## ROHU_009580 Vitelline membrane outer layer 1-like protein in Labeo rohita

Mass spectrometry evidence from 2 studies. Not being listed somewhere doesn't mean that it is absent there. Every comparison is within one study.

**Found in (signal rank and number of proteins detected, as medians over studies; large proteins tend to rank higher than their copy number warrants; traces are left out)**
- kidney (Labeo rohita with Edwardsiella tarda)	no. 96 of 660 (1 study)
- kidney	no. 270 of 820 (1 study)
- intestine	no. 470 of 2000 (1 study)